MIF (Macrophage migration inhibitory factor) in Bos taurus [P80177]

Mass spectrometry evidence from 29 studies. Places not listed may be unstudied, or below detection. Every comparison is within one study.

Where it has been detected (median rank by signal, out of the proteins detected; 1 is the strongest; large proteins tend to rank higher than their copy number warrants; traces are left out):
- cumulus cells | rank 48 of 2100 (1 study)
- foodcrust | rank 35 of 230 (1 study)
- vitreous humor | rank 88 of 1200 (1 study)
- oocytes | rank 82 of 560 (1 study)
- rumen wall | rank 96 of 560 (1 study)
- anterior pituitary | rank 270 of 3800 (1 study)
- liver | rank 140 of 720 (1 study)
- granulosa cells | rank 390 of 4100 (1 study)
- blood serum | rank 190 of 400 (1 study)
- skeletal muscle | rank 340 of 940 (1 study)
- submandibular gland | rank 700 of 3100 (1 study)
- sperm | rank 520 of 1700 (3 studies, 290 to 620)
- blastocyst | rank 780 of 2300 (1 study)
- cerebral cortex | rank 600 of 1200 (1 study)
- kidney | rank 1300 of 5200 (1 study)
- rumen epithelium | rank 1000 of 3000 (1 study)
- testis | rank 1300 of 4400 (1 study)
- corpus luteum | rank 870 of 1700 (1 study)
- arcuate nucleus | rank 1500 of 4300 (1 study)
- 4-6 cell embryo | rank 1100 of 1600 (1 study)
- embryo | rank 1100 of 1700 (1 study)

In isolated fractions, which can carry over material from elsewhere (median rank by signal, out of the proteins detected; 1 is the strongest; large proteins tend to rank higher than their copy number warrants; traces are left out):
- lens cortex, soluble fraction | rank 72 of 710 (1 study)
- rod outer segments, membranes | rank 170 of 2900 (1 study)
- infant formula, extracellular vesicles | rank 72 of 480 (1 study)
- milk, extracellular vesicles | rank 82 of 500 (2 studies, 69 to 95)
- ovarian cortex, decellularized extracellular matrix | rank 170 of 1900 (1 study)
- oviduct, decellularized extracellular matrix | rank 230 of 2500 (1 study)
- seminal plasma, extracellular vesicles | rank 210 of 1800 (1 study)
- ovarian medulla, decellularized extracellular matrix | rank 240 of 2200 (1 study)
- vitreous humor, extracellular vesicles | rank 160 of 970 (1 study)
- uterine fluid, extracellular vesicles | rank 240 of 2100 (1 study)
- endometrium, decellularized extracellular matrix | rank 250 of 1900 (1 study)
- lens cortex, insoluble fraction | rank 180 of 800 (1 study)
- heart, mitochondria | rank 1000 of 3500 (1 study)

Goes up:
- blastocyst vs 8-12 cell stage — pools of 4 in vivo-developed embryos from Holstein donor cows — 5.5× (n=4)

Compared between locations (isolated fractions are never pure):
- outer cortex region 1 vs outer cortex region 2 — insoluble fraction of lens cortex fiber cells from bovine lenses — 1.8× higher (n=4)